**Transmembrane 6 superfamily member 1 (TM6SF1) in Homo sapiens**

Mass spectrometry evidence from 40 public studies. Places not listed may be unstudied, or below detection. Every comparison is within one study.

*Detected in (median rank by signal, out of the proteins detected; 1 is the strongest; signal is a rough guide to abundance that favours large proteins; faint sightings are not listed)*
sputum | #1200 of 2600 (1 study)
blood platelets | #1900 of 3700 (2 studies)
platelets | #2000 of 3800 (2 studies, 1800 to 2200)
neutrophils | #2600 of 5000 (1 study)
skeletal muscle | #2400 of 4400 (2 studies, 2200 to 2700)
THP-1 macrophages | #2800 of 5600 (1 study)
thoracic aorta | #3100 of 6800 (1 study)
mature monocyte-derived dendritic cells (Homo sapiens with human herpesvirus 1) | #2400 of 3800 (1 study)
blood neutrophils | #2500 of 4000 (6 studies, 1200 to 2600)
monocyte-derived mature dendritic cells | #2600 of 3800 (1 study)
monocyte-derived mature dendritic cells (Homo sapiens with Human alphaherpesvirus 1) | #2600 of 3900 (1 study)
blood outgrowth endothelial cells | #3800 of 8300 (1 study)
macrophages | #2700 of 3900 (1 study)
monocyte-derived mature dendritic cells (Homo sapiens with Human alphaherpesvirus 2) | #2700 of 3900 (1 study)
microglia | #3700 of 7200 (1 study)
monocyte-derived macrophages | #3400 of 5700 (4 studies, 2500 to 3900)
pleura | #3500 of 5500 (1 study)
anterior lens capsule | #3600 of 5500 (1 study)
sperm | #4000 of 6800 (2 studies, 3100 to 5000)
peripheral blood mononuclear cells | #4000 of 6600 (1 study)
cardiac endothelial cells | #4600 of 8400 (1 study)
lung endothelial cells | #4700 of 8500 (1 study)
iPSC-derived endothelial cells | #4200 of 6700 (1 study)
liver sinusoidal endothelial cells | #4300 of 6800 (1 study)
liver endothelial cells | #5000 of 8400 (1 study)
iPSC-derived macrophages | #5300 of 9100 (1 study)
HMy2.C1R cells | #4900 of 7700 (1 study)
endothelial colony forming cells | #5200 of 8300 (1 study)
HUVEC | #4900 of 7300 (2 studies, 3900 to 5900)
pancreatic tumor | #5000 of 7600 (1 study)
kidney endothelial cells | #5300 of 8500 (1 study)
aortic endothelial cells | #5400 of 8600 (1 study)
brain endothelial cells | #5600 of 8500 (1 study)

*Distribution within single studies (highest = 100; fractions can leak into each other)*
Kupffer cells 100, liver sinusoidal endothelial cells 23, hepatic stellate cells 12
TALL-104 cells 100, Jurkat cells 99, P30-OHKUBO cells 93, PEER cells 86, down to NALM-6 cells 9

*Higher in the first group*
development group (neonates and infants) vs children and adults — brain microvessels isolated from post-mortem human cortex — 1.5-fold (n=10)
serum starvation (0.01% FBS, 1 day) vs complete medium — proliferative early-passage human IMR90 lung fibroblasts — 2.8-fold (n=3)
CAF-induced MDSC vs immature dendritic cells — monocyte-derived myeloid cells from healthy human blood donors — 1.7-fold (n=3)
10 µM TBBPA vs DMSO (8 days) — in vitro differentiated human SGBS adipocytes — 2.6-fold (n=4)

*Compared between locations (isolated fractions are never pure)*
blood outgrowth endothelial cells vs umbilical vein endothelial cells, both untreated — Homo sapiens — 2.7-fold higher (n=3)
isolated cerebral vessels vs bulk cortical tissue — cortical brain tissue of healthy adult humans — 45-fold higher (n=4)